Title: Protein changes in human A549 cells infected with influenza A PR8 carrying a high-affinity CPSF4-binding NS1 [1-188 of 377]

A549 lung adenocarcinoma cells were infected for 24 hours with a recombinant influenza A/PR/8/34 virus whose NS1 carries phenylalanine 103 and methionine 106, and were compared with mock-infected cells. These NS1 residues bind the host cleavage and polyadenylation factor CPSF4 tightly. Through that binding NS1 interferes with the processing of host mRNAs, causing a general host shutoff that also dampens antiviral responses.

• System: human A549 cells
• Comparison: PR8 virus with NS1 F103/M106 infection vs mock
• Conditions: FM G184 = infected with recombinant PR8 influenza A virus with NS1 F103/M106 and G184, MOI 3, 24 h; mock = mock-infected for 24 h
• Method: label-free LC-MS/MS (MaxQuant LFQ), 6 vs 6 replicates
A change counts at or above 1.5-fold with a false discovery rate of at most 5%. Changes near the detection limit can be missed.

Of 4445 proteins compared, 111 were higher and 266 lower in “FM G184” than in “mock”.

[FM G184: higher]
Non-structural protein 1 (NS) [P03496] from Influenza A virus: 8400×, 6/6 agree, q=4e-19; Hemagglutinin (HA) [P03452] from Influenza A virus: 5600×, 6/6 agree, q=2e-07; Nucleoprotein (NP) [P03466] from Influenza A virus: 1000×, 6/6 agree, q=6e-14; Polymerase basic protein 2 (PB2) [P03428] from Influenza A virus: 770×, 6/6 agree, q=6e-19; Polymerase acidic protein (PA) [Q2VC91] from Influenza A virus: 630×, 6/6 agree, q=7e-15; Matrix protein 1 (M) [Q2VC89] from Influenza A virus: 560×, 6/6 agree, q=3e-12; RNA-directed RNA polymerase catalytic subunit (PB1) [Q2VC92] from Influenza A virus: 280×, 6/6 agree, q=2e-12; Ferritin heavy chain (FTH1) [P02794]: 4.6×, 6/6 agree, q=1e-11; Bridge-like lipid transfer protein family member 3A (BLTP3A) [Q6BDS2]: 3.7×, 6/6 agree, q=0.009; BLOC-2 complex member HPS6 (HPS6) [Q86YV9]: 3.5×, 2/2 agree, q=0.002; Ferritin light chain (FTL) [P02792]: 3.5×, 6/6 agree, q=6e-09; Cystatin-C (CST3) [P01034]: 2.8×, 4/4 agree, q=7e-05; Cystine/glutamate transporter (SLC7A11) [Q9UPY5]: 2.6×, 6/6 agree, q=3e-06; Large ribosomal subunit protein mL63 (MRPL57) [Q9BQC6]: 2.3×, 2/2 agree, q=0.001; Ragulator complex protein LAMTOR3 (LAMTOR3) [Q9UHA4]: 2.3×, 6/6 agree, q=0.0001; Fibulin-1 (FBLN1) [P23142]: 2.2×, 4/4 agree, q=0.001; Transmembrane emp24 domain-containing protein 2 (TMED2) [Q15363]: 2.2×, 6/6 agree, q=0.002; Protein transport protein Sec61 subunit beta (SEC61B) [P60468]: 2.1×, 6/6 agree, q=0.0005; 2-iminobutanoate/2-iminopropanoate deaminase (RIDA) [P52758]: 2×, 6/6 agree, q=0.0001; Charged multivesicular body protein 4a (CHMP4A) [Q9BY43]: 2×, 4/4 agree, q=0.002; GDP-mannose 4,6 dehydratase (GMDS) [O60547]: 2×, 6/6 agree, q=0.0008; Wolframin (WFS1) [O76024]: 2×, 3/3 agree, q=0.02; Aldo-keto reductase family 1 member D1 (AKR1D1) [P51857]: 2×, 6/6 agree, q=4e-09; Gamma-aminobutyric acid receptor-associated protein-like 2 (GABARAPL2) [P60520]: 2×, 6/6 agree, q=0.0007; Serine/threonine-protein phosphatase 2A 56 kDa regulatory subunit alpha isoform (PPP2R5A) [Q15172]: 1.9×, 3/3 agree, q=0.009; Translocon-associated protein subunit gamma (SSR3) [Q9UNL2]: 1.9×, 3/3 agree, q=0.01; Protein NipSnap homolog 3A (NIPSNAP3A) [Q9UFN0]: 1.9×, 6/6 agree, q=0.0001.
Neurotensin/neuromedin N (NTS) [P30990]: 1.9×, 6/6 agree, q=0.0002; Protein phosphatase 1 regulatory subunit 21 (PPP1R21) [Q6ZMI0]: 1.9×, 3/3 agree, q=0.009; Beta-2-microglobulin (B2M) [P61769]: 1.9×, 6/6 agree, q=6e-05; Superoxide dismutase [Cu-Zn] (SOD1) [P00441]: 1.8×, 6/6 agree, q=0.0002; Serum paraoxonase/lactonase 3 (PON3) [Q15166]: 1.8×, 6/6 agree, q=3e-05; Matrix-remodeling-associated protein 7 (MXRA7) [P84157]: 1.8×, 5/5 agree, q=0.004; High mobility group protein HMG-I/HMG-Y (HMGA1) [P17096]: 1.8×, 6/6 agree, q=0.002; BolA-like protein 3 (BOLA3) [Q53S33]: 1.8×, 6/6 agree, q=0.001; Non-histone chromosomal protein HMG-17 (HMGN2) [P05204]: 1.8×, 6/6 agree, q=0.005; Protein-S-isoprenylcysteine O-methyltransferase (ICMT) [O60725]: 1.8×, 6/6 agree, q=0.008; Adenosine 5'-monophosphoramidase HINT2 (HINT2) [Q9BX68]: 1.7×, 6/6 agree, q=3e-05; Normal mucosa of esophagus-specific gene 1 protein (NMES1) [Q9C002]: 1.7×, 6/6 agree, q=0.0004; Small ribosomal subunit protein uS3m (MRPS24) [Q96EL2]: 1.7×, 6/6 agree, q=0.001; Thioredoxin, mitochondrial (TXN2) [Q99757]: 1.7×, 5/5 agree, q=0.04; SH3 domain-binding glutamic acid-rich-like protein 3 (SH3BGRL3) [Q9H299]: 1.7×, 6/6 agree, q=9e-06; Lysophospholipase-like protein 1 (LYPLAL1) [Q5VWZ2]: 1.7×, 6/6 agree, q=3e-05; Bisphosphoglycerate mutase (BPGM) [P07738]: 1.7×, 2/2 agree, q=0.04; Signal peptidase complex catalytic subunit SEC11A (SEC11A) [P67812]: 1.7×, 6/6 agree, q=0.02; Galectin-1 (LGALS1) [P09382]: 1.7×, 6/6 agree, q=7e-08; Rab9 effector protein with kelch motifs (RABEPK) [Q7Z6M1]: 1.7×, 6/6 agree, q=0.01; Transmembrane protein 205 (TMEM205) [Q6UW68]: 1.7×, 6/6 agree, q=0.0003; Guanidino acid hydrolase, mitochondrial (AGMAT) [Q9BSE5]: 1.7×, 6/6 agree, q=0.001; Ras-related protein Rab-4A (RAB4A) [P20338]: 1.7×, 5/5 agree, q=0.004; Thioredoxin domain-containing protein 17 (TXNDC17) [Q9BRA2]: 1.7×, 6/6 agree, q=2e-07; Ran-specific GTPase-activating protein (RANBP1) [P43487]: 1.7×, 6/6 agree, q=0.0002; Evolutionarily conserved signaling intermediate in Toll pathway, mitochondrial (ECSIT) [Q9BQ95]: 1.7×, 2/2 agree, q=0.01; Ras-related protein Ral-A (RALA) [P11233]: 1.7×, 6/6 agree, q=0.006.
Rho-related GTP-binding protein RhoC (RHOC) [P08134]: 1.7×, 6/6 agree, q=0.002; Tubulin-folding cofactor B (TBCB) [Q99426]: 1.6×, 6/6 agree, q=3e-06; Carbonic anhydrase-related protein (CA8) [P35219]: 1.6×, 6/6 agree, q=0.001; Superoxide dismutase [Mn], mitochondrial (SOD2) [P04179]: 1.6×, 6/6 agree, q=0.0003; Glyoxylate reductase/hydroxypyruvate reductase (GRHPR) [Q9UBQ7]: 1.6×, 6/6 agree, q=1e-05; Acyl-CoA:lysophosphatidylglycerol acyltransferase 1 (LPGAT1) [Q92604]: 1.6×, 6/6 agree, q=0.001; Cysteine-rich protein 2 (CRIP2) [P52943]: 1.6×, 6/6 agree, q=5e-06; Thymidine phosphorylase (TYMP) [P19971]: 1.6×, 6/6 agree, q=0.001; Selenoprotein F (SELENOF) [O60613]: 1.6×, 5/6 agree, q=0.05; ADP-ribosylation factor 5 (ARF5) [P84085]: 1.6×, 6/6 agree, q=0.003; Argininosuccinate synthase (ASS1) [P00966]: 1.6×, 6/6 agree, q=0.03; Phospholipid hydroperoxide glutathione peroxidase GPX4 (GPX4) [P36969]: 1.6×, 5/5 agree, q=0.01; Arginine/serine-rich protein PNISR (PNISR) [Q8TF01]: 1.6×, 3/3 agree, q=0.01; Protein disulfide-isomerase A5 (PDIA5) [Q14554]: 1.6×, 6/6 agree, q=0.0005; Secretory carrier-associated membrane protein 4 (SCAMP4) [Q969E2]: 1.6×, 2/2 agree, q=0.03; Sorcin (SRI) [P30626]: 1.6×, 6/6 agree, q=0.0003; NADH dehydrogenase [ubiquinone] 1 alpha subcomplex subunit 8 (NDUFA8) [P51970]: 1.6×, 6/6 agree, q=0.0006; Transmembrane emp24 domain-containing protein 1 (TMED1) [Q13445]: 1.6×, 4/4 agree, q=0.01; Large ribosomal subunit protein bL33m (MRPL33) [O75394]: 1.6×, 5/5 agree, q=0.001; Acyl-coenzyme A diphosphatase NUDT19 (NUDT19) [A8MXV4]: 1.6×, 6/6 agree, q=0.0003; Heat shock 70 kDa protein 6 (HSPA6) [P17066]: 1.6×, 6/6 agree, q=0.0008; 3-beta-hydroxysteroid-Delta(8),Delta(7)-isomerase (EBP) [Q15125]: 1.6×, 6/6 agree, q=0.02; BRISC and BRCA1-A complex member 1 (BABAM1) [Q9NWV8]: 1.6×, 5/5 agree, q=0.02; Optic atrophy 3 protein (OPA3) [Q9H6K4]: 1.6×, 5/5 agree, q=0.008; Density-regulated protein (DENR) [O43583]: 1.6×, 6/6 agree, q=0.0004; Small ribosomal subunit protein uS12m (MRPS12) [O15235]: 1.6×, 3/3 agree, q=0.004; Kinesin light chain 4 (KLC4) [Q9NSK0]: 1.6×, 4/4 agree, q=0.004.
Hydroxyacylglutathione hydrolase, mitochondrial (HAGH) [Q16775]: 1.6×, 6/6 agree, q=0.0007; COMM domain-containing protein 5 (COMMD5) [Q9GZQ3]: 1.6×, 3/3 agree, q=0.006; Serine racemase (SRR) [Q9GZT4]: 1.6×, 5/5 agree, q=0.008; NADH dehydrogenase [ubiquinone] iron-sulfur protein 5 (NDUFS5) [O43920]: 1.6×, 6/6 agree, q=0.0004; Tripeptidyl-peptidase 1 (TPP1) [O14773]: 1.6×, 6/6 agree, q=0.02; Microtubule nucleation factor SSNA1 (SSNA1) [O43805]: 1.5×, 2/2 agree, q=0.04; Cysteine and glycine-rich protein 1 (CSRP1) [P21291]: 1.5×, 6/6 agree, q=0.0002; NADH dehydrogenase [ubiquinone] 1 alpha subcomplex subunit 11 (NDUFA11) [Q86Y39]: 1.5×, 6/6 agree, q=0.0004; Glutathione S-transferase P (GSTP1) [P09211]: 1.5×, 6/6 agree, q=1e-05; NADH dehydrogenase [ubiquinone] 1 beta subcomplex subunit 11, mitochondrial (NDUFB11) [Q9NX14]: 1.5×, 6/6 agree, q=0.009.

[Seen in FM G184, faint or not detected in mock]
Syntaxin-17 (STX17) [P56962]: 5/6 replicates; Transmembrane protein 33 (TMEM33) [P57088]: 5/6 replicates; Antiviral innate immune response effector IFIT1 (IFIT1) [P09914]: 6/6 replicates.

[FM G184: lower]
Neuronal cell adhesion molecule (NRCAM) [Q92823]: 74×, 2/2 agree, q=5e-10; Stearoyl-CoA desaturase (SCD) [O00767]: 15×, 6/6 agree, q=3e-09; Melanophilin (MLPH) [Q9BV36]: 11×, 4/4 agree, q=3e-09; Cyclin-dependent kinases regulatory subunit 2 (CKS2) [P33552]: 8.3×, 3/3 agree, q=8e-09; 1,25-dihydroxyvitamin D(3) 24-hydroxylase, mitochondrial (CYP24A1) [Q07973]: 6.8×, 6/6 agree, q=2e-10; 6-phosphofructo-2-kinase/fructose-2,6-bisphosphatase 3 (PFKFB3) [Q16875]: 6.4×, 6/6 agree, q=6e-09; Polymerase delta-interacting protein 3 (POLDIP3) [Q9BY77]: 6.2×, 6/6 agree, q=5e-10; ATPase family AAA domain-containing protein 2 (ATAD2) [Q6PL18]: 5.7×, 6/6 agree, q=1e-09; Golgi apparatus protein 1 (GLG1) [Q92896]: 5×, 4/4 agree, q=1e-05; Laminin subunit alpha-5 (LAMA5) [O15230]: 4.9×, 2/2 agree, q=1e-05; NFX1-type zinc finger-containing protein 1 (ZNFX1) [Q9P2E3]: 4.9×, 2/2 agree, q=9e-06; Syndecan-1 (SDC1) [P18827]: 4.9×, 4/4 agree, q=4e-08; Desmoplakin (DSP) [P15924]: 4.8×, 6/6 agree, q=8e-12; Probable ATP-dependent RNA helicase DDX56 (DDX56) [Q9NY93]: 4.7×, 6/6 agree, q=7e-06; Ubiquitin-conjugating enzyme E2 C (UBE2C) [O00762]: 4.5×, 6/6 agree, q=4e-09; Aurora kinase A (AURKA) [O14965]: 4.5×, 2/2 agree, q=0.0001; Tripartite motif-containing protein 26 (TRIM26) [Q12899]: 4.2×, 5/5 agree, q=5e-06; Prolyl 4-hydroxylase subunit alpha-2 (P4HA2) [O15460]: 4.1×, 4/4 agree, q=2e-07; Chromatin target of PRMT1 protein (CHTOP) [Q9Y3Y2]: 4×, 6/6 agree, q=4e-06; E3 ubiquitin-protein ligase HECTD1 (HECTD1) [Q9ULT8]: 3.9×, 6/6 agree, q=3e-05; Acyl-CoA 6-desaturase (FADS2) [O95864]: 3.9×, 6/6 agree, q=4e-09; Hepatocyte growth factor receptor (MET) [P08581]: 3.8×, 3/3 agree, q=0.0005.
Fibronectin (FN1) [P02751]: 3.7×, 4/4 agree, q=0.002; Prostaglandin G/H synthase 2 (PTGS2) [P35354]: 3.6×, 5/5 agree, q=2e-06; Laminin subunit gamma-1 (LAMC1) [P11047]: 3.4×, 4/4 agree, q=2e-05; Signal transducer and activator of transcription 3 (STAT3) [P40763]: 3.3×, 6/6 agree, q=9e-11; Putative phospholipase B-like 2 (PLBD2) [Q8NHP8]: 3.2×, 3/3 agree, q=0.001; Fatty acyl-CoA reductase 1 (FAR1) [Q8WVX9]: 3.2×, 6/6 agree, q=4e-09; Neuropilin-2 (NRP2) [O60462]: 3.2×, 5/5 agree, q=1e-06; Helicase-like transcription factor (HLTF) [Q14527]: 3.1×, 6/6 agree, q=9e-05; G2/mitotic-specific cyclin-B2 (CCNB2) [O95067]: 3.1×, 4/4 agree, q=0.0002; Nucleobindin-1 (NUCB1) [Q02818]: 3×, 6/6 agree, q=1e-09; RNA-binding protein PNO1 (PNO1) [Q9NRX1]: 3×, 6/6 agree, q=2e-08; TRPM8 channel-associated factor 1 (TCAF1) [Q9Y4C2]: 2.9×, 5/5 agree, q=0.0001; Transcription intermediary factor 1-beta (TRIM28) [Q13263]: 2.8×, 6/6 agree, q=5e-12; G2/mitotic-specific cyclin-B1 (CCNB1) [P14635]: 2.8×, 6/6 agree, q=3e-05; Coiled-coil domain-containing protein 137 (CCDC137) [Q6PK04]: 2.7×, 6/6 agree, q=2e-06; Kinesin-like protein KIF2C (KIF2C) [Q99661]: 2.7×, 6/6 agree, q=1e-05; Thymidylate synthase (TYMS) [P04818]: 2.7×, 6/6 agree, q=3e-07; Serine/threonine-protein kinase PLK1 (PLK1) [P53350]: 2.7×, 6/6 agree, q=0.0005; Rhophilin-2 (RHPN2) [Q8IUC4]: 2.6×, 6/6 agree, q=0.0002; Mortality factor 4-like protein 1 (MORF4L1) [Q9UBU8]: 2.6×, 5/5 agree, q=0.0002; Translation initiation factor eIF2 assembly protein (CDC123) [O75794]: 2.6×, 6/6 agree, q=3e-06; Disks large-associated protein 5 (DLGAP5) [Q15398]: 2.5×, 6/6 agree, q=9e-07.
U3 small nucleolar RNA-associated protein 14 homolog A (UTP14A) [Q9BVJ6]: 2.5×, 6/6 agree, q=2e-07; Lymphoid-specific helicase (HELLS) [Q9NRZ9]: 2.4×, 6/6 agree, q=3e-09; Targeting protein for Xklp2 (TPX2) [Q9ULW0]: 2.4×, 6/6 agree, q=2e-06; RNA-binding protein 42 (RBM42) [Q9BTD8]: 2.4×, 6/6 agree, q=0.0001; Ribosomal protein eL22-like (RPL22L1) [Q6P5R6]: 2.4×, 6/6 agree, q=0.0003; ATP-dependent RNA helicase DHX8 (DHX8) [Q14562]: 2.4×, 6/6 agree, q=1e-06; Thyroid transcription factor 1-associated protein 26 (CCDC59) [Q9P031]: 2.4×, 2/2 agree, q=0.0006; Glypican-1 (GPC1) [P35052]: 2.4×, 6/6 agree, q=3e-06; Ubiquitin carboxyl-terminal hydrolase 11 (USP11) [P51784]: 2.4×, 3/3 agree, q=0.0004; RNA-binding protein NOB1 (NOB1) [Q9ULX3]: 2.3×, 6/6 agree, q=1e-08; Abasic site processing protein HMCES (HMCES) [Q96FZ2]: 2.3×, 2/2 agree, q=0.002; Mortality factor 4-like protein 2 (MORF4L2) [Q15014]: 2.3×, 4/4 agree, q=4e-05; Tensin-4 (TNS4) [Q8IZW8]: 2.3×, 2/2 agree, q=0.0007; 5'-3' exonuclease PLD3 (PLD3) [Q8IV08]: 2.3×, 5/5 agree, q=0.0005; Protein BUD31 homolog (BUD31) [P41223]: 2.3×, 6/6 agree, q=2e-05; Agrin (AGRN) [O00468]: 2.3×, 6/6 agree, q=0.002; 15-hydroxyprostaglandin dehydrogenase [NAD(+)] (HPGD) [P15428]: 2.3×, 6/6 agree, q=6e-08; Heme oxygenase 1 (HMOX1) [P09601]: 2.3×, 6/6 agree, q=8e-09; Cell division control protein 45 homolog (CDC45) [O75419]: 2.3×, 6/6 agree, q=0.001; Protein unc-13 homolog D (UNC13D) [Q70J99]: 2.3×, 6/6 agree, q=1e-05; Ubiquitin-like protein ATG12 (ATG12) [O94817]: 2.2×, 2/2 agree, q=0.005; RNA-binding protein 47 (RBM47) [A0AV96]: 2.2×, 6/6 agree, q=0.001.
Serine/threonine-protein phosphatase 6 regulatory ankyrin repeat subunit C (ANKRD52) [Q8NB46]: 2.2×, 3/3 agree, q=0.0005; Protein bicaudal C homolog 1 (BICC1) [Q9H694]: 2.2×, 6/6 agree, q=6e-06; YTH domain-containing family protein 2 (YTHDF2) [Q9Y5A9]: 2.2×, 6/6 agree, q=3e-07; Zinc finger protein 574 (ZNF574) [Q6ZN55]: 2.2×, 3/3 agree, q=0.02; RecQ-mediated genome instability protein 2 (RMI2) [Q96E14]: 2.2×, 3/3 agree, q=0.04; Mitotic spindle assembly checkpoint protein MAD2A (MAD2L1) [Q13257]: 2.2×, 6/6 agree, q=1e-06; Protein LTV1 homolog (LTV1) [Q96GA3]: 2.2×, 6/6 agree, q=1e-05; DNA polymerase epsilon catalytic subunit A (POLE) [Q07864]: 2.2×, 6/6 agree, q=8e-06; FAS-associated death domain protein (FADD) [Q13158]: 2.1×, 6/6 agree, q=0.0009; Probable ATP-dependent RNA helicase DDX49 (DDX49) [Q9Y6V7]: 2.1×, 4/4 agree, q=0.0003; Sperm-associated antigen 5 (SPAG5) [Q96R06]: 2.1×, 6/6 agree, q=0.0004; Importin subunit alpha-1 (KPNA2) [P52292]: 2.1×, 6/6 agree, q=2e-09; Proliferation marker protein Ki-67 (MKI67) [P46013]: 2.1×, 6/6 agree, q=5e-11; Centrosomal protein of 55 kDa (CEP55) [Q53EZ4]: 2.1×, 4/4 agree, q=4e-05; Chromodomain-helicase-DNA-binding protein 8 (CHD8) [Q9HCK8]: 2.1×, 6/6 agree, q=3e-05; Probable RNA-binding protein 19 (RBM19) [Q9Y4C8]: 2.1×, 5/5 agree, q=2e-05; DnaJ homolog subfamily B member 6 (DNAJB6) [O75190]: 2.1×, 6/6 agree, q=3e-05; DNA mismatch repair protein Mlh1 (MLH1) [P40692]: 2.1×, 6/6 agree, q=1e-05; Nucleolar protein 10 (NOL10) [Q9BSC4]: 2.1×, 6/6 agree, q=5e-07; Ribosomal RNA-processing protein 7 homolog A (RRP7A) [Q9Y3A4]: 2.1×, 6/6 agree, q=6e-06; Ribosome production factor 1 (RPF1) [Q9H9Y2]: 2.1×, 4/4 agree, q=0.0006; HIG1 domain family member 2A, mitochondrial (HIGD2A) [Q9BW72]: 2.1×, 3/3 agree, q=0.0004.
V-type proton ATPase subunit S1 (ATP6AP1) [Q15904]: 2.1×, 6/6 agree, q=3e-05; Prolyl endopeptidase-like (PREPL) [Q4J6C6]: 2×, 6/6 agree, q=2e-06; Cyclin-dependent kinase 4 (CDK4) [P11802]: 2×, 2/2 agree, q=0.004.

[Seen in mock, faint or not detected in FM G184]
Protein CLEC16A (CLEC16A) [Q2KHT3]: 6/6 replicates; Receptor-type tyrosine-protein phosphatase F (PTPRF) [P10586]: 6/6 replicates; Histone-lysine N-methyltransferase NSD3 (NSD3) [Q9BZ95]: 5/6 replicates.

Influenza proteins (NS1, hemagglutinin, nucleoprotein, the polymerase subunits and matrix protein 1) dominate the increases because they are not detected in mock cells. The decreases include proteins with rapidly turned-over transcripts and proliferation-linked proteins such as SCD, CKS2, AURKA and UBE2C, as expected when host gene expression is shut down. Ferritin heavy and light chains rise with infection.